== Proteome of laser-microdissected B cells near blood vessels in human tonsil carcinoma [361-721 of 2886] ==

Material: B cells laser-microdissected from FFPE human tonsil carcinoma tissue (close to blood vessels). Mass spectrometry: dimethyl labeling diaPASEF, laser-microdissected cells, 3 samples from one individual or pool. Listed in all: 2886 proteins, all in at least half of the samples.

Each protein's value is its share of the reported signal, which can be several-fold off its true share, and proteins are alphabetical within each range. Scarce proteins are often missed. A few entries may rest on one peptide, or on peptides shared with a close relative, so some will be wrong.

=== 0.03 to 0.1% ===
A2M (Alpha-2-macroglobulin) [P01023]
ACAT1 (Acetyl-CoA acetyltransferase, mitochondrial) [P24752]
ACTL6A (Actin-like protein 6A) [O96019]
ACTN1 (Alpha-actinin-1) [P12814]
ADD3 (Gamma-adducin) [Q9UEY8]
ADH5 (Alcohol dehydrogenase class-3) [P11766]
AHCY (Adenosylhomocysteinase) [P23526]
AIMP2 (Aminoacyl tRNA synthase complex-interacting multifunctional protein 2) [Q13155]
AKR1B1 (Aldo-keto reductase family 1 member B1) [P15121]
AKR7A2 (Aflatoxin B1 aldehyde reductase member 2) [O43488]
ALDH9A1 (4-trimethylaminobutyraldehyde dehydrogenase) [P49189]
ANKRD44 (Serine/threonine-protein phosphatase 6 regulatory ankyrin repeat subunit B) [Q8N8A2]
ANXA1 (Annexin A1) [P04083]
ANXA11 (Annexin A11) [P50995]
ANXA4 (Annexin A4) [P09525]
ANXA5 (Annexin A5) [P08758]
ANXA7 (Annexin A7) [P20073]
AP1G2 (AP-1 complex subunit gamma-like 2) [O75843]
APOA1 (Apolipoprotein A-I) [P02647]
APOL2 (Apolipoprotein L2) [Q9BQE5]
ARF3/ARF1 (ADP-ribosylation factor 3) [P61204]
ARF5 (ADP-ribosylation factor 5) [P84085]
ARPC5 (Actin-related protein 2/3 complex subunit 5) [O15511]
ARRB1 (Beta-arrestin-1) [P49407]
ATIC (Bifunctional purine biosynthesis protein ATIC) [P31939]
ATP2A2 (Sarcoplasmic/endoplasmic reticulum calcium ATPase 2) [P16615]
ATP5ME (ATP synthase F(0) complex subunit e, mitochondrial) [P56385]
ATP5PB (ATP synthase peripheral stalk subunit b, mitochondrial) [P24539]
ATP5PO (ATP synthase peripheral stalk subunit OSCP, mitochondrial) [P48047]
ATP6V1A (V-type proton ATPase catalytic subunit A) [P38606]
ATP6V1G1 (V-type proton ATPase subunit G 1) [O75348]
ATP6V1H (V-type proton ATPase subunit H) [Q9UI12]
AZGP1 (Zinc-alpha-2-glycoprotein) [P25311]
BACC1 (BPTF-associated chromatin complex component 1) [Q8IXM2]
BAZ1B (Tyrosine-protein kinase BAZ1B) [Q9UIG0]
BCAM (Basal cell adhesion molecule) [P50895]
BCAS2 (Pre-mRNA-splicing factor SPF27) [O75934]
BPNT1 (3'(2'),5'-bisphosphate nucleotidase 1) [O95861]
BTAF1 (TATA-binding protein-associated factor 172) [O14981]
BUB3 (Mitotic checkpoint protein BUB3) [O43684]
CAMK1D (Calcium/calmodulin-dependent protein kinase type 1D) [Q8IU85]
CANX (Calnexin) [P27824]
CAP1 (Adenylyl cyclase-associated protein 1) [Q01518]
CAPN1 (Calpain-1 catalytic subunit) [P07384]
CAPNS1 (Calpain small subunit 1) [P04632]
CBR1 (Carbonyl reductase [NADPH] 1) [P16152]
CCT2 (T-complex protein 1 subunit beta) [P78371]
CCT6A (T-complex protein 1 subunit zeta) [P40227]
CD44 (CD44 antigen) [P16070]
CDC37 (Hsp90 co-chaperone Cdc37) [Q16543]
CDH1 (Cadherin-1) [P12830]
CDV3 (Protein CDV3 homolog) [Q9UKY7]
CHDH (Choline dehydrogenase, mitochondrial) [Q8NE62]
CNN2 (Calponin-2) [Q99439]
CNPY2 (Protein canopy homolog 2) [Q9Y2B0]
COL14A1 (Collagen alpha-1(XIV) chain) [Q05707]
COL3A1 (Collagen alpha-1(III) chain) [P02461]
CORO1C (Coronin-1C) [Q9ULV4]
COX5B (Cytochrome c oxidase subunit 5B, mitochondrial) [P10606]
CPSF6 (Cleavage and polyadenylation specificity factor subunit 6) [Q16630]
CST3 (Cystatin-C) [P01034]
CSTA (Cystatin-A) [P01040]
CTSD (Cathepsin D) [P07339]
CYP27A1 (Sterol 26-hydroxylase, mitochondrial) [Q02318]
DBNL (Drebrin-like protein) [Q9UJU6]
DCK (Deoxycytidine kinase) [P27707]
DCLK1 (Serine/threonine-protein kinase DCLK1) [O15075]
DCPS (m7GpppX diphosphatase) [Q96C86]
DCTN2 (Dynactin subunit 2) [Q13561]
DDX39B (Spliceosome RNA helicase DDX39B) [Q13838]
DDX5 (Probable ATP-dependent RNA helicase DDX5) [P17844]
DECR1 (2,4-dienoyl-CoA reductase [(3E)-enoyl-CoA-producing], mitochondrial) [Q16698]
DERA (Deoxyribose-phosphate aldolase) [Q9Y315]
DFFA (DNA fragmentation factor subunit alpha) [O00273]
DGKA (Diacylglycerol kinase alpha) [P23743]
DHX9 (ATP-dependent RNA helicase A) [Q08211]
DNAJC7 (DnaJ homolog subfamily C member 7) [Q99615]
DNAJC9 (DnaJ homolog subfamily C member 9) [Q8WXX5]
DYNC1I2 (Cytoplasmic dynein 1 intermediate chain 2) [Q13409]
DYNLL2 (Dynein light chain 2, cytoplasmic) [Q96FJ2]
EDF1 (Endothelial differentiation-related factor 1) [O60869]
EEF1A1/EEF1A1P5 (Elongation factor 1-alpha 1) [P68104]
EEF1A2 (Elongation factor 1-alpha 2) [Q05639]
EEF1B2 (Elongation factor 1-beta) [P24534]
EEF1D (Elongation factor 1-delta) [P29692]
EFTUD2 (116 kDa U5 small nuclear ribonucleoprotein component) [Q15029]
EHD4 (EH domain-containing protein 4) [Q9H223]
EIF2B4 (Translation initiation factor eIF2B subunit delta) [Q9UI10]
EIF2S1 (Eukaryotic translation initiation factor 2 subunit 1) [P05198]
EIF3A (Eukaryotic translation initiation factor 3 subunit A) [Q14152]
EIF4A1 (Eukaryotic initiation factor 4A-I) [P60842]
EIF5A (Eukaryotic translation initiation factor 5A-1) [P63241]
ENSA (Alpha-endosulfine) [O43768]
ERH (Enhancer of rudimentary homolog) [P84090]
ETFA (Electron transfer flavoprotein subunit alpha, mitochondrial) [P13804]
EVL (Ena/VASP-like protein) [Q9UI08]
EWSR1 (RNA-binding protein EWS) [Q01844]
EXOC1 (Exocyst complex component 1) [Q9NV70]
FAM98B (Protein FAM98B) [Q52LJ0]
FBL (rRNA 2'-O-methyltransferase fibrillarin) [P22087]
FBLN1 (Fibulin-1) [P23142]
FGG (Fibrinogen gamma chain) [P02679]
FKBP1A (Peptidyl-prolyl cis-trans isomerase FKBP1A) [P62942]
FMNL1 (Formin-like protein 1) [O95466]
FNTA (Protein farnesyltransferase/geranylgeranyltransferase type-1 subunit alpha) [P49354]
FUCA1 (Tissue alpha-L-fucosidase) [P04066]
G6PD (Glucose-6-phosphate 1-dehydrogenase) [P11413]
GALM (Galactose mutarotase) [Q96C23]
GIMAP4 (GTPase IMAP family member 4) [Q9NUV9]
GLOD4 (Glyoxalase domain-containing protein 4) [Q9HC38]
GLRX3 (Glutaredoxin-3) [O76003]
GLUD1 (Glutamate dehydrogenase 1, mitochondrial) [P00367]
GMPPA (Mannose-1-phosphate guanylyltransferase regulatory subunit alpha) [Q96IJ6]
GMPPB (Mannose-1-phosphate guanylyltransferase catalytic subunit beta) [Q9Y5P6]
GMPS (GMP synthase [glutamine-hydrolyzing]) [P49915]
GNA13 (Guanine nucleotide-binding protein subunit alpha-13) [Q14344]
GNAS (Guanine nucleotide-binding protein G(s) subunit alpha isoforms short) [P63092]
GNPDA1 (Glucosamine-6-phosphate deaminase 1) [P46926]
GPI (Glucose-6-phosphate isomerase) [P06744]
GSS (Glutathione synthetase) [P48637]
GSTO1 (Glutathione S-transferase omega-1) [P78417]
GTPBP4 (GTP-binding protein 4) [Q9BZE4]
H2AZ1/H2AZ2 (Histone H2A.Z) [P0C0S5]
HADH (Hydroxyacyl-coenzyme A dehydrogenase, mitochondrial) [Q16836]
HADHB (Trifunctional enzyme subunit beta, mitochondrial) [P55084]
HCLS1 (Hematopoietic lineage cell-specific protein) [P14317]
HDGFL2 (Hepatoma-derived growth factor-related protein 2) [Q7Z4V5]
HK1 (Hexokinase-1) [P19367]
HNRNPAB (Heterogeneous nuclear ribonucleoprotein A/B) [Q99729]
HNRNPL (Heterogeneous nuclear ribonucleoprotein L) [P14866]
HNRNPUL2 (Heterogeneous nuclear ribonucleoprotein U-like protein 2) [Q1KMD3]
HSPA1A/HSPA1B (Heat shock 70 kDa protein 1A) [P0DMV8]
HSPA4 (Heat shock 70 kDa protein 4) [P34932]
HSPA9 (Stress-70 protein, mitochondrial) [P38646]
HSPE1 (10 kDa heat shock protein, mitochondrial) [P61604]
HSPG2 (Basement membrane-specific heparan sulfate proteoglycan core protein) [P98160]
IARS2 (Isoleucine--tRNA ligase, mitochondrial) [Q9NSE4]
IFI16 (Gamma-interferon-inducible protein 16) [Q16666]
IFIT3 (Interferon-induced protein with tetratricopeptide repeats 3) [O14879]
IGHG2 (Immunoglobulin heavy constant gamma 2) [P01859]
IGHV1-46 (Immunoglobulin heavy variable 1-46) [P01743]
IGHV3-30/IGHV3-30-5 (Immunoglobulin heavy variable 3-30) [P01768]
IGHV3-7 (Immunoglobulin heavy variable 3-7) [P01780]
IGKV1-17 (Immunoglobulin kappa variable 1-17) [P01599]
IGKV1-27/IGKV1-8/IGKV1-9 (Immunoglobulin kappa variable 1-27) [A0A075B6S5]
IGKV1-5 (Immunoglobulin kappa variable 1-5) [P01602]
IMMT (MICOS complex subunit MIC60) [Q16891]
IMPA1 (Inositol monophosphatase 1) [P29218]
INPP5D (Phosphatidylinositol 3,4,5-trisphosphate 5-phosphatase 1) [Q92835]
ITGB2 (Integrin beta-2) [P05107]
KCTD12 (BTB/POZ domain-containing protein KCTD12) [Q96CX2]
KRT18 (Keratin, type I cytoskeletal 18) [P05783]
KRT4 (Keratin, type II cytoskeletal 4) [P19013]
KRT5 (Keratin, type II cytoskeletal 5) [P13647]
KRT8 (Keratin, type II cytoskeletal 8) [P05787]
LAMA4 (Laminin subunit alpha-4) [Q16363]
LAMC1 (Laminin subunit gamma-1) [P11047]
LAMTOR1 (Ragulator complex protein LAMTOR1) [Q6IAA8]
LANCL1 (Glutathione S-transferase LANCL1) [O43813]
LBR (Delta(14)-sterol reductase LBR) [Q14739]
LCK (Tyrosine-protein kinase Lck) [P06239]
LDHA (L-lactate dehydrogenase A chain) [P00338]
LMAN1 (Protein ERGIC-53) [P49257]
LMNA (Prelamin-A/C) [P02545]
LMNB2 (Lamin-B2) [Q03252]
LRPAP1 (Alpha-2-macroglobulin receptor-associated protein) [P30533]
LRRFIP1 (Leucine-rich repeat flightless-interacting protein 1) [Q32MZ4]
LSM1 (U6 snRNA-associated Sm-like protein LSm1) [O15116]
LSM14A (Protein LSM14 homolog A) [Q8ND56]
LSM3 (U6 snRNA-associated Sm-like protein LSm3) [P62310]
LSP1 (Lymphocyte-specific protein 1) [P33241]
LUC7L2 (Putative RNA-binding protein Luc7-like 2) [Q9Y383]
LYPLA2 (Acyl-protein thioesterase 2) [O95372]
MACROH2A1 (Core histone macro-H2A.1) [O75367]
MAPRE1 (Microtubule-associated protein RP/EB family member 1) [Q15691]
MARCKS (Myristoylated alanine-rich C-kinase substrate) [P29966]
MAT2B (Methionine adenosyltransferase 2 subunit beta) [Q9NZL9]
ME2 (NAD-dependent malic enzyme, mitochondrial) [P23368]
MIA2 (Melanoma inhibitory activity protein 2) [Q96PC5]
MICAL1 ([F-actin]-monooxygenase MICAL1) [Q8TDZ2]
MLLT1 (Protein ENL) [Q03111]
MNDA (Myeloid cell nuclear differentiation antigen) [P41218]
MRPS5 (Small ribosomal subunit protein uS5m) [P82675]
MTHFD1 (C-1-tetrahydrofolate synthase, cytoplasmic) [P11586]
MVP (Major vault protein) [Q14764]
MYDGF (Myeloid-derived growth factor) [Q969H8]
MZB1 (Marginal zone B- and B1-cell-specific protein) [Q8WU39]
NACA (Nascent polypeptide-associated complex subunit alpha, muscle-specific form) [E9PAV3]
NAP1L4 (Nucleosome assembly protein 1-like 4) [Q99733]
NCEH1 (Neutral cholesterol ester hydrolase 1) [Q6PIU2]
NDUFAB1 (Acyl carrier protein, mitochondrial) [O14561]
NDUFB4 (NADH dehydrogenase [ubiquinone] 1 beta subcomplex subunit 4) [O95168]
NEK7 (Serine/threonine-protein kinase Nek7) [Q8TDX7]
NFYB (Nuclear transcription factor Y subunit beta) [P25208]
NID1 (Nidogen-1) [P14543]
NIPBL (Nipped-B-like protein) [Q6KC79]
NME1 (Nucleoside diphosphate kinase A) [P15531]
NNMT (Nicotinamide N-methyltransferase) [P40261]
NONO (Non-POU domain-containing octamer-binding protein) [Q15233]
NOP56 (Nucleolar protein 56) [O00567]
NPEPPS (Puromycin-sensitive aminopeptidase) [P55786]
NUDCD3 (NudC domain-containing protein 3) [Q8IVD9]
OAS2 (2'-5'-oligoadenylate synthase 2) [P29728]
ORM1 (Alpha-1-acid glycoprotein 1) [P02763]
OSTF1 (Osteoclast-stimulating factor 1) [Q92882]
OTULIN (Ubiquitin thioesterase otulin) [Q96BN8]
OXCT1 (Succinyl-CoA:3-ketoacid coenzyme A transferase 1, mitochondrial) [P55809]
PA2G4 (Proliferation-associated protein 2G4) [Q9UQ80]
PABPC1 (Polyadenylate-binding protein 1) [P11940]
PARK7 (Parkinson disease protein 7) [Q99497]
PAXX (Protein PAXX) [Q9BUH6]
PCMT1 (Protein-L-isoaspartate(D-aspartate) O-methyltransferase) [P22061]
PCNA (Proliferating cell nuclear antigen) [P12004]
PDCD6 (Programmed cell death protein 6) [O75340]
PDHB (Pyruvate dehydrogenase E1 component subunit beta, mitochondrial) [P11177]
PDIA3 (Protein disulfide-isomerase A3) [P30101]
PDIA4 (Protein disulfide-isomerase A4) [P13667]
PEX16 (Peroxisomal membrane protein PEX16) [Q9Y5Y5]
PFKP (ATP-dependent 6-phosphofructokinase, platelet type) [Q01813]
PGD (6-phosphogluconate dehydrogenase, decarboxylating) [P52209]
PGLS (6-phosphogluconolactonase) [O95336]
PGM1 (Phosphoglucomutase-1) [P36871]
PICALM (Phosphatidylinositol-binding clathrin assembly protein) [Q13492]
PKN1 (Serine/threonine-protein kinase N1) [Q16512]
PLGRKT (Plasminogen receptor (KT)) [Q9HBL7]
PLSCR3 (Phospholipid scramblase 3) [Q9NRY6]
PNN (Pinin) [Q9H307]
PNP (Purine nucleoside phosphorylase) [P00491]
POSTN (Periostin) [Q15063]
PPID (Peptidyl-prolyl cis-trans isomerase D) [Q08752]
PPP1CA (Serine/threonine-protein phosphatase PP1-alpha catalytic subunit) [P62136]
PPP2CB/PPP2CA (Serine/threonine-protein phosphatase 2A catalytic subunit beta isoform) [P62714]
PPP2R2A (Serine/threonine-protein phosphatase 2A 55 kDa regulatory subunit B alpha isoform) [P63151]
PRAF2 (PRA1 family protein 2) [O60831]
PRDX5 (Peroxiredoxin-5, mitochondrial) [P30044]
PREB (Guanine nucleotide-exchange factor SEC12) [Q9HCU5]
PRKACB (cAMP-dependent protein kinase catalytic subunit beta) [P22694]
PRKAR2A (cAMP-dependent protein kinase type II-alpha regulatory subunit) [P13861]
PSMA2 (Proteasome subunit alpha type-2) [P25787]
PSMA6 (Proteasome subunit alpha type-6) [P60900]
PSMA7 (Proteasome subunit alpha type-7) [O14818]
PSMB10 (Proteasome subunit beta type-10) [P40306]
PSMB3 (Proteasome subunit beta type-3) [P49720]
PSMB8 (Proteasome subunit beta type-8) [P28062]
PSMD4 (26S proteasome non-ATPase regulatory subunit 4) [P55036]
PSME2 (Proteasome activator complex subunit 2) [Q9UL46]
PSPC1 (Paraspeckle component 1) [Q8WXF1]
PTGR3 (Prostaglandin reductase 3) [Q8N4Q0]
PTPRC (Receptor-type tyrosine-protein phosphatase C) [P08575]
PYCARD (Apoptosis-associated speck-like protein containing a CARD) [Q9ULZ3]
RAB1B (Ras-related protein Rab-1B) [Q9H0U4]
RAB43 (Ras-related protein Rab-43) [Q86YS6]
RAB5C (Ras-related protein Rab-5C) [P51148]
RAB8B (Ras-related protein Rab-8B) [Q92930]
RACK1 (Small ribosomal subunit protein RACK1) [P63244]
RALY (RNA-binding protein Raly) [Q9UKM9]
RAN (GTP-binding nuclear protein Ran) [P62826]
RAP1B (Ras-related protein Rap-1b) [P61224]
RBBP7 (Histone-binding protein RBBP7) [Q16576]
RBM39 (RNA-binding protein 39) [Q14498]
RBM42 (RNA-binding protein 42) [Q9BTD8]
RELA (Transcription factor p65) [Q04206]
RHOA (Transforming protein RhoA) [P61586]
RIGI (Antiviral innate immune response receptor RIG-I) [O95786]
RNF130 (E3 ubiquitin-protein ligase RNF130) [Q86XS8]
RNPS1 (RNA-binding protein with serine-rich domain 1) [Q15287]
RPA1 (Replication protein A 70 kDa DNA-binding subunit) [P27694]
RPL18 (Large ribosomal subunit protein eL18) [Q07020]
RPL18A (Large ribosomal subunit protein eL20) [Q02543]
RPL27 (Large ribosomal subunit protein eL27) [P61353]
RPL3 (Large ribosomal subunit protein uL3) [P39023]
RPL34 (Large ribosomal subunit protein eL34) [P49207]
RPL5 (Large ribosomal subunit protein uL18) [P46777]
RPL7A (Large ribosomal subunit protein eL8) [P62424]
RPN2 (Dolichyl-diphosphooligosaccharide--protein glycosyltransferase subunit 2) [P04844]
RPS11 (Small ribosomal subunit protein uS17) [P62280]
RPS13 (Small ribosomal subunit protein uS15) [P62277]
RPS14 (Small ribosomal subunit protein uS11) [P62263]
RPS16 (Small ribosomal subunit protein uS9) [P62249]
RPS2 (Small ribosomal subunit protein uS5) [P15880]
RPS24 (Small ribosomal subunit protein eS24) [P62847]
RPS3 (Small ribosomal subunit protein uS3) [P23396]
RPS6KA1 (Ribosomal protein S6 kinase alpha-1) [Q15418]
RRBP1 (Ribosome-binding protein 1) [Q9P2E9]
RTCB (RNA-splicing ligase RtcB homolog) [Q9Y3I0]
RTF1 (RNA polymerase-associated protein RTF1 homolog) [Q92541]
S100A6 (Protein S100-A6) [P06703]
S100A7 (Protein S100-A7) [P31151]
SAE1 (SUMO-activating enzyme subunit 1) [Q9UBE0]
SAMHD1 (Deoxynucleoside triphosphate triphosphohydrolase SAMHD1) [Q9Y3Z3]
SAR1A (Small COPII coat GTPase SAR1A) [Q9NR31]
SBDS (Ribosome maturation protein SBDS) [Q9Y3A5]
SCO1 (Protein SCO1 homolog, mitochondrial) [O75880]
SCRN1 (Secernin-1) [Q12765]
SEPTIN2 (Septin-2) [Q15019]
SEPTIN9 (Septin-9) [Q9UHD8]
SERPINA3 (Alpha-1-antichymotrypsin) [P01011]
SERPINB1 (Leukocyte elastase inhibitor) [P30740]
SERPINB9 (Serpin B9) [P50453]
SERPINC1 (Antithrombin-III) [P01008]
SF3A1 (Splicing factor 3A subunit 1) [Q15459]
SF3B3 (Splicing factor 3B subunit 3) [Q15393]
SFPQ (Splicing factor, proline- and glutamine-rich) [P23246]
SFXN1 (Sideroflexin-1) [Q9H9B4]
SIPA1 (Signal-induced proliferation-associated protein 1) [Q96FS4]
SLC25A24 (Mitochondrial adenyl nucleotide antiporter SLC25A24) [Q6NUK1]
SMARCA5 (SWI/SNF-related matrix-associated actin-dependent regulator of chromatin subfamily A member 5) [O60264]
SNAP23 (Synaptosomal-associated protein 23) [O00161]
SND1 (Staphylococcal nuclease domain-containing protein 1) [Q7KZF4]
SNRNP70 (U1 small nuclear ribonucleoprotein 70 kDa) [P08621]
SNU13 (NHP2-like protein 1) [P55769]
SRI (Sorcin) [P30626]
SRM (Spermidine synthase) [P19623]
SRRM2 (Serine/arginine repetitive matrix protein 2) [Q9UQ35]
SRSF11 (Serine/arginine-rich splicing factor 11) [Q05519]
SRSF7 (Serine/arginine-rich splicing factor 7) [Q16629]
SSB (Lupus La protein) [P05455]
SSR4 (Translocon-associated protein subunit delta) [P51571]
STX8 (Syntaxin-8) [Q9UNK0]
SWAP70 (Switch-associated protein 70) [Q9UH65]
TAP1 (Antigen peptide transporter 1) [Q03518]
TARDBP (TAR DNA-binding protein 43) [Q13148]
TCEA1 (Transcription elongation factor A protein 1) [P23193]
TCIRG1 (V-type proton ATPase 116 kDa subunit a 3) [Q13488]
TF (Serotransferrin) [P02787]
THUMPD1 (THUMP domain-containing protein 1) [Q9NXG2]
THYN1 (Thymocyte nuclear protein 1) [Q9P016]
TINAGL1 (Tubulointerstitial nephritis antigen-like) [Q9GZM7]
TIPRL (TIP41-like protein) [O75663]
TLN1 (Talin-1) [Q9Y490]
TMEM33 (Transmembrane protein 33) [P57088]
TMPO (Lamina-associated polypeptide 2, isoforms beta/gamma) [P42167]
TMT1A (Thiol S-methyltransferase TMT1A) [Q9H8H3]
TOMM40 (Mitochondrial import receptor subunit TOM40 homolog) [O96008]
TPI1 (Triosephosphate isomerase) [P60174]
TPM1 (Tropomyosin alpha-1 chain) [P09493]
TPM3 (Tropomyosin alpha-3 chain) [P06753]
TRIM28 (Transcription intermediary factor 1-beta) [Q13263]
TSN (Translin) [Q15631]
TUBA4A (Tubulin alpha-4A chain) [P68366]
TUBB2A (Tubulin beta-2A chain) [Q13885]
TXN (Thioredoxin) [P10599]
TXNL1 (Thioredoxin-like protein 1) [O43396]
TYMP (Thymidine phosphorylase) [P19971]
UBA1 (Ubiquitin-like modifier-activating enzyme 1) [P22314]
UBA2 (SUMO-activating enzyme subunit 2) [Q9UBT2]
UBA6 (Ubiquitin-like modifier-activating enzyme 6) [A0AVT1]
UBAP2L (Ubiquitin-associated protein 2-like) [Q14157]
UQCRFS1 (Cytochrome b-c1 complex subunit Rieske, mitochondrial) [P47985]
USP14 (Ubiquitin carboxyl-terminal hydrolase 14) [P54578]
USP5 (Ubiquitin carboxyl-terminal hydrolase 5) [P45974]
VCP (Transitional endoplasmic reticulum ATPase) [P55072]
VDAC2 (Non-selective voltage-gated ion channel VDAC2) [P45880]
VPS29 (Vacuolar protein sorting-associated protein 29) [Q9UBQ0]
WARS1 (Tryptophan--tRNA ligase, cytoplasmic) [P23381]
XRCC6 (X-ray repair cross-complementing protein 6) [P12956]
YKT6 (Synaptobrevin homolog YKT6) [O15498]
YWHAG (14-3-3 protein gamma) [P61981]
YWHAH (14-3-3 protein eta) [Q04917]
YWHAQ (14-3-3 protein theta) [P27348]
ZRANB2 (Zinc finger Ran-binding domain-containing protein 2) [O95218]